TDA3 Putative oxidoreductase TDA3, Saccharomyces cerevisiae

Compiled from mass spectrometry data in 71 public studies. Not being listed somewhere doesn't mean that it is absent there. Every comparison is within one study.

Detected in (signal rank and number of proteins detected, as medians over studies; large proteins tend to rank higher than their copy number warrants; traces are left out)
  colonies — #550 of 2500 (1 study)
  meiotic cells — #890 of 2600 (1 study)
  cultured cells — #1300 of 3300 (64 studies, middle half 1000 to 1600)

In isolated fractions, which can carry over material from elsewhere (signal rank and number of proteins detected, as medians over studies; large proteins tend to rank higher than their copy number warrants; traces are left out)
  cultured cells, 78,000 g pellet — #370 of 2800 (1 study)
  cultured cells, cytosol — #440 of 2600 (1 study)
  cultured cells, soluble fraction — #610 of 2700 (1 study)
  cultured cells, 24,000 g pellet — #750 of 3400 (1 study)
  cultured cells, 12,000 g pellet — #790 of 3600 (1 study)
  cultured cells, 1,000 g pellet — #1000 of 3900 (1 study)
  cultured cells, 3,000 g pellet — #1100 of 3900 (1 study)
  cultured cells, 6,000 g pellet — #1100 of 4000 (1 study)

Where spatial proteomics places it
  cytosol — yeast cells

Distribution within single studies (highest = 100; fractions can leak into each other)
  fractions of cultured cells: whole 100, carbonate-washed membranes 63, ER membranes, Rtn1 immunoisolation 55, crude membranes 48

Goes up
  desiccated and rehydrated soluble fraction vs total lysate — clarified lysate of Saccharomyces cerevisiae BY4742 cells from log-phase culture — 1.7x (n=3)
  ethanol vs glucose as carbon source, wild type — Saccharomyces cerevisiae cells — 1.7x (n=4)
  37 °C vs 23 °C in wild type — mitochondria isolated from Saccharomyces cerevisiae YPH499 cells — 2x (n=4)

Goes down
  nitrogen limitation (C/N 30) vs carbon limitation — Saccharomyces cerevisiae chemostat cultures at dilution rate 0.2 per hour — 1.3x (n=2)
  nitrogen limitation (C/N 50) vs carbon limitation — Saccharomyces cerevisiae chemostat cultures at dilution rate 0.2 per hour — 1.7x (n=2)
  nitrogen limitation (C/N 115) vs carbon limitation — Saccharomyces cerevisiae chemostat cultures at dilution rate 0.2 per hour — 2.3x (n=2)
  NatB catalytic subunit (naa20) knockout vs wild type, both in synthetic complete medium at 30 °C — BY4741 yeast cells — 1.8x (n=4)
  Zeocin vs untreated, in arp8 deletion cells — whole-cell extract of alpha-factor G1-arrested Saccharomyces cerevisiae cells — 1.3x (n=3)

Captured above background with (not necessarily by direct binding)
  Hsp78-GFP pull-down vs control pull-down, both in rho0 cells — anti-GFP pull-downs from Saccharomyces cerevisiae rho0 cells lacking mitochondrial DNA grown in galactose medium — quantified only in rho0 Hsp78-GFP (n=4)

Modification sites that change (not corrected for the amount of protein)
  S159 phosphorylation (P38758): nitrogen starvation vs exponential growth, wild type — Saccharomyces cerevisiae wild-type cells grown in synthetic dextrose complete medium — 1.6x lower (n=6)
  S186 phosphorylation (P38758): nitrogen starvation vs exponential growth, wild type — Saccharomyces cerevisiae wild-type cells grown in synthetic dextrose complete medium — 2.6x lower (n=6)
  S186 phosphorylation (P38758): starvation vs exponential growth — Saccharomyces cerevisiae BY4741 cells — 5x lower (n=2)
  S189 phosphorylation (P38758): nitrogen starvation vs exponential growth, wild type — Saccharomyces cerevisiae wild-type cells grown in synthetic dextrose complete medium — 1.6x lower (n=6)
  S204 phosphorylation (P38758): starvation vs exponential growth — Saccharomyces cerevisiae BY4741 cells — 2.2x higher (n=2)
  S212 phosphorylation (P38758): nitrogen starvation vs exponential growth, wild type — Saccharomyces cerevisiae wild-type cells grown in synthetic dextrose complete medium — 1.6x higher (n=6)
  S212 phosphorylation (P38758): starvation vs exponential growth — Saccharomyces cerevisiae BY4741 cells — quantified only in Exponential (n=2)
  S436 phosphorylation (P38758): nitrogen starvation vs exponential growth, wild type — Saccharomyces cerevisiae wild-type cells grown in synthetic dextrose complete medium — 1.7x lower (n=6)
  S440 phosphorylation (P38758): rapamycin for 1 h vs untreated, in npr1 deletion cells — Saccharomyces cerevisiae cells grown in synthetic dextrose complete medium — 1.9x lower (n=3)
  T202 phosphorylation (P38758): nitrogen starvation vs exponential growth, wild type — Saccharomyces cerevisiae wild-type cells grown in synthetic dextrose complete medium — 3.4x lower (n=6)